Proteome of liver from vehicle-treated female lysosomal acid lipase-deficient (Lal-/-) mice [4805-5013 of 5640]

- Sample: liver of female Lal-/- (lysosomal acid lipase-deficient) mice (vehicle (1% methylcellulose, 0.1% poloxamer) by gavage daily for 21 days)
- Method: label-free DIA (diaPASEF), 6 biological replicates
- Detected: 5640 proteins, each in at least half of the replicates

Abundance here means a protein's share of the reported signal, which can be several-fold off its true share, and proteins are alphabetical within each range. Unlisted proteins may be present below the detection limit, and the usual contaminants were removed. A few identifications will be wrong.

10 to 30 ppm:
gene,name
Abcc4,ATP-binding cassette sub-family C member 4
Acot6,Acyl-coenzyme A thioesterase 6
Ahcyl2,Putative adenosylhomocysteinase 3
Ankrd27,Ankyrin repeat domain-containing protein 27
Antxr2,Anthrax toxin receptor 2
Arhgef10l,Rho guanine nucleotide exchange factor 10-like protein
Ascc2,Activating signal cointegrator 1 complex subunit 2
Atp7a,Copper-transporting ATPase 1
Aven,Cell death regulator Aven
Bod1l,Biorientation of chromosomes in cell division protein 1-like 1
C2cd2l,Phospholipid transfer protein C2CD2L
Capn5,Calpain-5
Cdkn1b,Cyclin-dependent kinase inhibitor 1B
Chmp5,Charged multivesicular body protein 5
Cnot3,CCR4-NOT transcription complex subunit 3
Dnajc16,DnaJ homolog subfamily C member 16
Dnajc5,DnaJ homolog subfamily C member 5
Ebna1bp2,Probable rRNA-processing protein EBP2
Esam,Endothelial cell-selective adhesion molecule
Fam50a,Protein FAM50A
FRRS1,Ferric-chelate reductase 1
Gosr2,Golgi SNAP receptor complex member 2
Gtf3c1,General transcription factor 3C polypeptide 1
Hpn,Serine protease hepsin
Hscb,Iron-sulfur cluster co-chaperone protein HscB
Htra1,Serine protease HTRA1
Igsf10,Immunoglobulin superfamily member 10
Itih5,Inter-alpha-trypsin inhibitor heavy chain H5
Itm2c,Integral membrane protein 2C
Jak2,Tyrosine-protein kinase JAK2
Kdm1a,Lysine-specific histone demethylase 1A
Limd1,LIM domain-containing protein 1
Magi1,"Membrane-associated guanylate kinase, WW and PDZ domain-containing protein 1"
Mbl2,Mannose-binding protein C
Mrpl32,Large ribosomal subunit protein bL32m
Mrps14,Small ribosomal subunit protein uS14m
Mrps9,Small ribosomal subunit protein uS9m
Nbeal2,Neurobeachin-like protein 2
Ndc1,Nucleoporin NDC1
Nmnat1,Nicotinamide/nicotinic acid mononucleotide adenylyltransferase 1
Nnmt,Nicotinamide N-methyltransferase
Olfm4,Olfactomedin-4
Pdgfrb,Platelet-derived growth factor receptor beta
Pfkfb2,"6-phosphofructo-2-kinase/fructose-2,6-bisphosphatase 2"
Pi4kb,Phosphatidylinositol 4-kinase beta
Poldip3,Polymerase delta-interacting protein 3
Ppie,Peptidyl-prolyl cis-trans isomerase E
Psen1,Presenilin-1
Q9D937,Uncharacterized protein C11orf98 homolog
Rnaseh2a,Ribonuclease H2 subunit A
Sash1,SAM and SH3 domain-containing protein 1
Sbf2,Myotubularin-related protein 13
Serpina10,Protein Z-dependent protease inhibitor
Slc25a19,Mitochondrial thiamine pyrophosphate carrier
Srsf10,Serine/arginine-rich splicing factor 10
St3gal1,"CMP-N-acetylneuraminate-beta-galactosamide-alpha-2,3-sialyltransferase 1"
Sumf1,Formylglycine-generating enzyme
Tefm,"Transcription elongation factor, mitochondrial"
Tm9sf1,Transmembrane 9 superfamily member 1
Tmprss6,Transmembrane protease serine 6
Tspan14,Tetraspanin-14
Unc13d,Protein unc-13 homolog D
Usp16,Ubiquitin carboxyl-terminal hydrolase 16
Usp3,Ubiquitin carboxyl-terminal hydrolase 3
Utp18,U3 small nucleolar RNA-associated protein 18 homolog
Uvrag,UV radiation resistance-associated protein
Vps54,Vacuolar protein sorting-associated protein 54
Wdr3,WD repeat-containing protein 3
Yif1a,Protein YIF1A
Znf592,Zinc finger protein 592

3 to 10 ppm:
gene name,protein
Abcd4,Lysosomal cobalamin transporter ABCD4
Afap1,Actin filament-associated protein 1
Agmo,Alkylglycerol monooxygenase
Agpat4,1-acyl-sn-glycerol-3-phosphate acyltransferase delta
Aida,"Axin interactor, dorsalization-associated protein"
Alg3,"Dol-P-Man:Man(5)GlcNAc(2)-PP-Dol alpha-1,3-mannosyltransferase"
Alkbh5,RNA demethylase ALKBH5
Ap4e1,AP-4 complex subunit epsilon-1
Arhgap22,Rho GTPase-activating protein 22
Arid1b,AT-rich interactive domain-containing protein 1B
Arl6ip4,ADP-ribosylation factor-like protein 6-interacting protein 4
Atp7b,Copper-transporting ATPase 2
Bet1,BET1 homolog
Bin3,Bridging integrator 3
Bmp1,Bone morphogenetic protein 1
Bola3,BolA-like protein 3
Brcc3,Lys-63-specific deubiquitinase BRCC36
C2,Complement C2
Ccdc43,Coiled-coil domain-containing protein 43
Ccdc80,Coiled-coil domain-containing protein 80
Ccdc88b,Coiled-coil domain-containing protein 88B
Ccnk,Cyclin-K
Cdk13,Cyclin-dependent kinase 13
Chm,Rab proteins geranylgeranyltransferase component A 1
Chmp6,Charged multivesicular body protein 6
Cmah,Cytidine monophosphate-N-acetylneuraminic acid hydroxylase
Cyb5d2,Neuferricin
Cyp7b1,Cytochrome P450 7B1
Dapk1,Death-associated protein kinase 1
Dcaf1,DDB1- and CUL4-associated factor 1
Ddx20,Probable ATP-dependent RNA helicase DDX20
Ddx28,Probable ATP-dependent RNA helicase DDX28
Defa20,Alpha-defensin 20
Depdc5,GATOR1 complex protein DEPDC5
Dhx8,ATP-dependent RNA helicase DHX8
Dicer1,Endoribonuclease Dicer
Dlc1,Rho GTPase-activating protein 7
Dnaaf10,Dynein axonemal assembly factor 10
Dnajc21,DnaJ homolog subfamily C member 21
Dock6,Dedicator of cytokinesis protein 6
Edem3,ER degradation-enhancing alpha-mannosidase-like protein 3
Eef1akmt2,EEF1A lysine methyltransferase 2
Exosc1,Exosome complex component CSL4
Exosc7,Exosome complex exonuclease RRP42
Eya3,Protein phosphatase EYA3
Fam120c,Constitutive coactivator of PPAR-gamma-like protein 2
Fblim1,Filamin-binding LIM protein 1
Fhit,Bis(5'-adenosyl)-triphosphatase
Flcn,Folliculin
Gfpt2,Glutamine--fructose-6-phosphate aminotransferase [isomerizing] 2
Glce,D-glucuronyl C5-epimerase
Gna12,Guanine nucleotide-binding protein subunit alpha-12
Habp4,Intracellular hyaluronan-binding protein 4
Helb,DNA helicase B
Ints1,Integrator complex subunit 1
Ints6,Integrator complex subunit 6
Jmjd8,JmjC domain-containing protein 8
Lacc1,Purine nucleoside phosphorylase LACC1
Leo1,RNA polymerase-associated protein LEO1
Luc7l,Putative RNA-binding protein Luc7-like 1
Man1a2,"Mannosyl-oligosaccharide 1,2-alpha-mannosidase IB"
Map3k3,Mitogen-activated protein kinase kinase kinase 3
Map4k3,Mitogen-activated protein kinase kinase kinase kinase 3
Map4k4,Mitogen-activated protein kinase kinase kinase kinase 4
Med15,Mediator of RNA polymerase II transcription subunit 15
Mef2a/Mef2d/Mef2c,Myocyte-specific enhancer factor 2A
Mepce,7SK snRNA methylphosphate capping enzyme
Mrtfb,Myocardin-related transcription factor B
Mtif3,"Translation initiation factor IF-3, mitochondrial"
Nars2,Asparaginyl-tRNA synthetase
Ntpcr,Cancer-related nucleoside-triphosphatase homolog
Pals1,Protein PALS1
Pcid2,PCI domain-containing protein 2
Pcmtd2,Protein-L-isoaspartate O-methyltransferase domain-containing protein 2
Pdcd2,Programmed cell death protein 2
Pdcl,Phosducin-like protein
Pdk2,"[Pyruvate dehydrogenase (acetyl-transferring)] kinase isozyme 2, mitochondrial"
Pex10,Peroxisome biogenesis factor 10
Pigu,GPI-anchor transamidase component PIGU
Pold3,DNA polymerase delta subunit 3
Ppil2,RING-type E3 ubiquitin-protein ligase PPIL2
Ppwd1,Peptidylprolyl isomerase domain and WD repeat-containing protein 1
Pram1,PML-RARA-regulated adapter molecule 1
Prrc2b,Protein PRRC2B
Ptprk,Receptor-type tyrosine-protein phosphatase kappa
Rab28,Ras-related protein Rab-28
Ralgapa2,Ral GTPase-activating protein subunit alpha-2
Rbbp6,E3 ubiquitin-protein ligase RBBP6
Rbfox1,RNA binding protein fox-1 homolog 1
Rbm26,RNA-binding protein 26
Rgs19,Regulator of G-protein signaling 19
Rictor,Rapamycin-insensitive companion of mTOR
Ring1,E3 ubiquitin-protein ligase RING1
Rnaseh2b,Ribonuclease H2 subunit B
Scamp2,Secretory carrier-associated membrane protein 2
Sdsl,Serine dehydratase-like
Sec11c,Signal peptidase complex catalytic subunit SEC11C
Selenos,Selenoprotein S
Serpina1e,Alpha-1-antitrypsin 1-5
Slc12a9,Solute carrier family 12 member 9
Slc2a9,"Solute carrier family 2, facilitated glucose transporter member 9"
Slc6a13,Sodium- and chloride-dependent GABA transporter 2
Slfn5,Schlafen family member 5
Smg1,Serine/threonine-protein kinase SMG1
Smpd4,Sphingomyelin phosphodiesterase 4
Snrk,SNF-related serine/threonine-protein kinase
Snx14,Sorting nexin-14
Snx33,Sorting nexin-33
Srbd1,S1 RNA-binding domain-containing protein 1
Srpk1,SRSF protein kinase 1
Srr,Serine racemase
Ss18,Protein SSXT
Stfa2,Stefin-2
Svep1,"Sushi, von Willebrand factor type A, EGF and pentraxin domain-containing protein 1"
Tec,Tyrosine-protein kinase Tec
Tgfb1,Transforming growth factor beta-1 proprotein
Thada,tRNA (32-2'-O)-methyltransferase regulator THADA
Tmcc3,Transmembrane and coiled-coil domain protein 3
Tmem115,Transmembrane protein 115
Tmem167a,Protein kish-A
Top2a,DNA topoisomerase 2-alpha
Tpcn1,Two pore calcium channel protein 1
Tut4,Terminal uridylyltransferase 4
Ubr1,E3 ubiquitin-protein ligase UBR1
Uck1,Uridine-cytidine kinase 1
Uhrf2,E3 ubiquitin-protein ligase UHRF2
Usp25,Ubiquitin carboxyl-terminal hydrolase 25
Utp4,U3 small nucleolar RNA-associated protein 4 homolog
Vav3,Guanine nucleotide exchange factor VAV3
Vill,Villin-like protein
Vkorc1l1,Vitamin K epoxide reductase complex subunit 1-like protein 1
Vps28,Vacuolar protein sorting-associated protein 28 homolog
Vps37b,Vacuolar protein sorting-associated protein 37B
Wdfy2,WD repeat and FYVE domain-containing protein 2
Ythdc1,YTH domain-containing protein 1
Ythdf1,YTH domain-containing family protein 1
Zfand1,AN1-type zinc finger protein 1
Zmiz1,Zinc finger MIZ domain-containing protein 1
Znrd2,Protein ZNRD2